Proteins co-purifying with GFP-tagged UTP4 (CIRH1A) from human HCT116 colon cancer cells

UTP4, also known as CIRH1A or cirhin, is a subunit of the UTP-A (t-UTP) module of the small-subunit processome. This early nucleolar particle processes pre-rRNA for the 40S ribosomal subunit. UTP4-GFP was pulled down with anti-GFP beads from HCT116 colon carcinoma cells and compared by SILAC with a pull-down from control cells.

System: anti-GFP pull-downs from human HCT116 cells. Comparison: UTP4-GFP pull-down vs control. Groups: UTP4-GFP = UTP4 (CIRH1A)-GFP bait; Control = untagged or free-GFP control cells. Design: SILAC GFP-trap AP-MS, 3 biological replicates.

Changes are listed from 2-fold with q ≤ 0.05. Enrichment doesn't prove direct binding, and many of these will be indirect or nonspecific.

Of 875 proteins tested, 161 were enriched.

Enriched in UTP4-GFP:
• UTP4, U3 small nucleolar RNA-associated protein 4 homolog  45x
• NOL11, Nucleolar protein 11  38x
• UTP15, U3 small nucleolar RNA-associated protein 15 homolog  20x
• WDR43, WD repeat-containing protein 43  17x
• WDR75, WD repeat-containing protein 75  17x
• RALY, RNA-binding protein Raly  13x
• SUPT16H, FACT complex subunit SPT16  13x
• NOP10, H/ACA ribonucleoprotein complex subunit 3  11x
• WDR3, WD repeat-containing protein 3  9.4x
• IMP3, U3 small nucleolar ribonucleoprotein protein IMP3  9.1x
• SNU13, NHP2-like protein 1  9.1x
• H2AX, Histone H2AX  8.9x
• HNRNPUL2, Heterogeneous nuclear ribonucleoprotein U-like protein 2  8.9x
• WDR46, WD repeat-containing protein 46  8.8x
• PUM3, Pumilio homolog 3  8.5x
• HEATR1, HEAT repeat-containing protein 1  8.5x
• DKC1, H/ACA ribonucleoprotein complex subunit DKC1  8.4x
• CHD1, Chromodomain-helicase-DNA-binding protein 1  8.4x
• UTP6, U3 small nucleolar RNA-associated protein 6 homolog  8.3x
• RCL1, RNA 3'-terminal phosphate cyclase-like protein  8.3x
• DNTTIP2, Deoxynucleotidyltransferase terminal-interacting protein 2  8.3x
• TBL3, Transducin beta-like protein 3  8.1x
• RSF1, Remodeling and spacing factor 1  8.1x
• WDR36, WD repeat-containing protein 36  7.9x
• BAZ1B, Tyrosine-protein kinase BAZ1B  7.8x
• NGDN, Neuroguidin  7.7x
• BYSL, Bystin  7.7x
• NOP58, Nucleolar protein 58  7.6x
• NOP56, Nucleolar protein 56  7.6x
• NIP7, 60S ribosome subunit biogenesis protein NIP7 homolog  7.5x
• MACROH2A2, Core histone macro-H2A.2  7.3x
• SMARCA5, SWI/SNF-related matrix-associated actin-dependent regulator of chromatin subfamily A member 5  7.3x
• NHP2, H/ACA ribonucleoprotein complex subunit 2  7.1x
• UTP20, Small subunit processome component 20 homolog  7.1x
• SUN1, SUN domain-containing protein 1  7x
• UTP11, Probable U3 small nucleolar RNA-associated protein 11  7x
• MPHOSPH10, U3 small nucleolar ribonucleoprotein protein MPP10  7x
• NOL7, U3 small nucleolar RNA-associated protein NOL7  6.9x
• CORO1C, Coronin-1C  6.8x
• BMS1, Ribosome biogenesis protein BMS1 homolog  6.8x
• GSN, Gelsolin  6.7x
• IMP4, U3 small nucleolar ribonucleoprotein protein IMP4  6.6x
• RRP9, U3 small nucleolar RNA-interacting protein 2  6.5x
• NIFK, MKI67 FHA domain-interacting nucleolar phosphoprotein  6.5x
• EMG1, Ribosomal RNA small subunit methyltransferase NEP1  6.4x
• NOL6, Nucleolar protein 6  6.4x
• PWP2, Periodic tryptophan protein 2 homolog  6.4x
• LSM8, U6 snRNA-associated Sm-like protein LSm8  6.4x
• H3C1, Histone H3.1  6.2x
• DCAF13, DDB1- and CUL4-associated factor 13  6.1x
• PSIP1, PC4 and SFRS1-interacting protein  6.1x
• FBL, rRNA 2'-O-methyltransferase fibrillarin  5.9x
• SF3A2, Splicing factor 3A subunit 2  5.8x
• DDX10, Probable ATP-dependent RNA helicase DDX10  5.7x
• SIAH1, E3 ubiquitin-protein ligase SIAH1  5.7x
• CARMIL1, F-actin-uncapping protein LRRC16A  5.6x
• ARPC4, Actin-related protein 2/3 complex subunit 4  5.6x
• PDCD11, Protein RRP5 homolog  5.5x
• PARN, Poly(A)-specific ribonuclease PARN  5.5x
• RRP7A, Ribosomal RNA-processing protein 7 homolog A  5.5x
• UTP18, U3 small nucleolar RNA-associated protein 18 homolog  5.5x
• SSRP1, FACT complex subunit SSRP1  5.4x
• SLTM, SAFB-like transcription modulator  5.4x
• WDR12, Ribosome biogenesis protein WDR12  5.4x
• ACIN1, Apoptotic chromatin condensation inducer in the nucleus  5.4x
• DDX27, Probable ATP-dependent RNA helicase DDX27  5.3x
• NT5E, 5'-nucleotidase  5.3x
• NUMA1, Nuclear mitotic apparatus protein 1  5.3x
• UTP14A, U3 small nucleolar RNA-associated protein 14 homolog A  5.2x
• CBX1, Chromobox protein homolog 1  5.2x
• NOC3L, Nucleolar complex protein 3 homolog  5.2x
• SAFB, Scaffold attachment factor B1  5.1x
• SF3A1, Splicing factor 3A subunit 1  5.1x
• RRP8, Ribosomal RNA-processing protein 8  5.1x
• PHIP, PH-interacting protein  5x
• BANF1, Barrier-to-autointegration factor  4.9x
• TOP2A, DNA topoisomerase 2-alpha  4.8x
• NOC4L, Nucleolar complex protein 4 homolog  4.7x
• EPM2A, Laforin  4.7x
• UTP3, Something about silencing protein 10  4.7x
• RPL7L1, Ribosomal protein uL30-like  4.6x
• PPHLN1, Periphilin-1  4.6x
• HMGA2, High mobility group protein HMGI-C  4.6x
• NOP14, Nucleolar protein 14  4.6x
• MYO18A, Unconventional myosin-XVIIIa  4.4x
• NOP2, 28S rRNA (cytosine(4447)-C(5))-methyltransferase  4.4x
• H3-3A/H3-4/H3-5, Histone H3.3  4.3x
• CENPV, Centromere protein V  4.3x
• SF3B5, Splicing factor 3B subunit 5  4.3x
• RRS1, Ribosome biogenesis regulatory protein homolog  4.2x
• RPF2, Ribosome production factor 2 homolog  4.1x
• PPAN, Suppressor of SWI4 1 homolog  4.1x
• LANCL1, Glutathione S-transferase LANCL1  4x
• WDR74, WD repeat-containing protein 74  4x
• EXOSC5, Exosome complex component RRP46  3.9x
• EXOSC8, Exosome complex component RRP43  3.9x
• TOP2B, DNA topoisomerase 2-beta  3.9x
• EXOSC9, Exosome complex component RRP45  3.8x
• RPF1, Ribosome production factor 1  3.8x
• ACTR3, Actin-related protein 3  3.8x
• CBX5, Chromobox protein homolog 5  3.7x
• ARPC1B, Actin-related protein 2/3 complex subunit 1B  3.6x
• EXOSC10, Exosome complex component 10  3.6x
• DDX56, Probable ATP-dependent RNA helicase DDX56  3.6x
• RRP12, RRP12-like protein  3.5x
• EXOSC3, Exosome complex component RRP40  3.5x
• DBN1, Drebrin  3.4x
• NOP16, Nucleolar protein 16  3.4x
• DEK, Protein DEK  3.3x
• EXOSC2, Exosome complex component RRP4  3.3x
• SF3B4, Splicing factor 3B subunit 4  3.3x
• RSL1D1, Ribosomal L1 domain-containing protein 1  3.3x
• SMCHD1, Structural maintenance of chromosomes flexible hinge domain-containing protein 1  3.3x
• PELP1, Proline-, glutamic acid- and leucine-rich protein 1  3.3x
• PTBP3, Polypyrimidine tract-binding protein 3  3.3x
• PNO1, RNA-binding protein PNO1  3.3x
• PAK1IP1, p21-activated protein kinase-interacting protein 1  3.2x
• RBM28, RNA-binding protein 28  3.2x
• RBBP4, Histone-binding protein RBBP4  3.2x
• AATF, Protein AATF  3.2x
• BOP1, Ribosome biogenesis protein BOP1  3.2x
• KRR1, KRR1 small subunit processome component homolog  3.2x
• NOL10, Nucleolar protein 10  3.1x
• ESF1, ESF1 homolog  3.1x
• NCOA5, Nuclear receptor coactivator 5  3.1x
• AFG2B, ATPase family gene 2 protein homolog B  3.1x
• TFAM, Transcription factor A, mitochondrial  3.1x
• SAP18, Histone deacetylase complex subunit SAP18  3x
• BUD31, Protein BUD31 homolog  3x
• RBM10, RNA-binding protein 10  3x
• RBM19, Probable RNA-binding protein 19  3x
• CLK3, Dual specificity protein kinase CLK3  3x
• RCC1, Regulator of chromosome condensation  2.9x
• RAD21/RAD21L1, Double-strand-break repair protein rad21 homolog  2.9x
• EIF6, Eukaryotic translation initiation factor 6  2.9x
• MTREX, Exosome RNA helicase MTR4  2.9x
• LRRFIP2, Leucine-rich repeat flightless-interacting protein 2  2.8x
• SF3B6, Splicing factor 3B subunit 6  2.8x
• COIL, Coilin  2.8x
• THOC2, THO complex subunit 2  2.7x
• DDB1, DNA damage-binding protein 1  2.7x
• AFG2A, ATPase family gene 2 protein homolog A  2.6x
• RBM22, Pre-mRNA-splicing factor RBM22  2.6x
• DDX18, ATP-dependent RNA helicase DDX18  2.6x
• SLC25A1, Tricarboxylate transport protein, mitochondrial  2.6x
• ACTR2, Actin-related protein 2  2.6x
• NSA2, Ribosome biogenesis protein NSA2 homolog  2.6x
• EXOSC4, Exosome complex component RRP41  2.6x
• BRIX1, Ribosome biogenesis protein BRX1 homolog  2.5x
• EBNA1BP2, Probable rRNA-processing protein EBP2  2.5x
• ACSL5, Long-chain-fatty-acid--CoA ligase 5  2.5x
• RNPS1, RNA-binding protein with serine-rich domain 1  2.5x
• GTPBP4, GTP-binding protein 4  2.5x
• GOLGA4, Golgin subfamily A member 4  2.4x
• RBM12B, RNA-binding protein 12B  2.4x
• PKP2, Plakophilin-2  2.4x
• NAT10, RNA cytidine acetyltransferase  2.3x
• LGALS1, Galectin-1  2.3x
• ANXA1, Annexin A1  2.1x
• ZCCHC17, Zinc finger CCHC domain-containing protein 17  2x
• DDX17, Probable ATP-dependent RNA helicase DDX17  2x

The most enriched partners are other UTP-A/t-UTP components: NOL11, UTP15, WDR43 and WDR75, along with UTP4 itself. Further small-subunit processome proteins follow, including HEATR1, WDR3, WDR36, PWP2, IMP3, BYSL and the box C/D snoRNP proteins NOP56, NOP58 and SNU13. Chromatin factors such as FACT (SUPT16H), BAZ1B, RSF1, CHD1 and histone H2AX are also enriched, which fits the t-UTP complex's link to rDNA transcription but may partly reflect co-purifying chromatin.